Histidinol

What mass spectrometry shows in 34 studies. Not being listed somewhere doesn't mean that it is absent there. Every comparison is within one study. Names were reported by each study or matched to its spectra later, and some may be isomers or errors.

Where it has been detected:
feces (Homo sapiens) — 4 studies
cultured cells (Komagataella phaffii) — 3 studies
cultured cells (Saccharomyces cerevisiae) — 3 studies
urine (Homo sapiens) — 2 studies
feces (microbial community with Homo sapiens) — 2 studies
whole plant (Arabidopsis thaliana) — 1 study
cultured cells (Candida albicans) — 1 study
mother bulb (Corydalis yanhusuo) — 1 study
son bulb (Corydalis yanhusuo) — 1 study
head (Drosophila melanogaster) — 1 study
fruit (Eriobotrya japonica) — 1 study
pancreas (Homo sapiens) — 1 study
jejunum lumen (Homo sapiens) — 1 study
blood (Homo sapiens) — 1 study
blood plasma (Homo sapiens) — 1 study
MIA PaCa-2 cells (Homo sapiens) — 1 study
bone marrow (Mus musculus) — 1 study
feces (Mus musculus with Bacteroides acidifaciens) — 1 study
feces (Mus musculus with Clostridia) — 1 study
cecal contents (Mus musculus) — 1 study
kidney cortex (Mus musculus) — 1 study
hematopoietic stem and progenitor cells (Mus musculus) — 1 study
cecum (Mus musculus with microbial community) — 1 study
liver (Mus musculus) — 1 study
feces (Mus musculus) — 1 study
blood plasma (Rattus norvegicus) — 1 study
cultured cells (Streptomyces clavuligerus) — 1 study
cultured cells (Veillonella parvula) — 1 study

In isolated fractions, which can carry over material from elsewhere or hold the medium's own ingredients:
HT-29 cells, culture medium (Homo sapiens) — 1 study
Caco-2 cells, culture medium (Homo sapiens) — 1 study
culture medium (Mus musculus) — 1 study
cultured cells, culture medium (Veillonella parvula) — 1 study

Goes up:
age 2 months vs birth [feces of infants and young children]: 23-fold (n=40)
age 6 months vs birth [feces of infants and young children]: 17-fold (n=40)
age 24 months vs birth [feces of infants and young children]: 6.3-fold (n=40)
maturity period vs expansion period [son bulbs of field-grown Corydalis yanhusuo]: 2-fold (n=3)

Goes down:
high-fat diet (placebo water) vs chow diet [cecal contents of C57BL/6J mice]: 2.8-fold (n=3)
metronidazole vs placebo, both on high-fat diet [cecal contents of 129S1/SvImJ mice]: 3.5-fold (n=4)
vancomycin vs placebo, both on high-fat diet [cecal contents of 129S1/SvImJ mice]: 67-fold (n=4)
metronidazole vs placebo, both on high-fat diet [cecal contents of C57BL/6J mice]: 6.5-fold (n=4)
vancomycin vs placebo, both on high-fat diet [cecal contents of C57BL/6J mice]: 82-fold (n=4)
15 h methionine removal vs 0 h (methionine-supplemented) [met6 knockout Saccharomyces cerevisiae CEN.PK cells]: 2.7-fold (n=3)
exclusive enteral nutrition diet vs omnivore diet [stool of healthy adult volunteers]: 3.4-fold (n=10)
specific pathogen free microbiota vs germ-free [feces of adult male C57BL/6 mice]: 4.6-fold (n=6)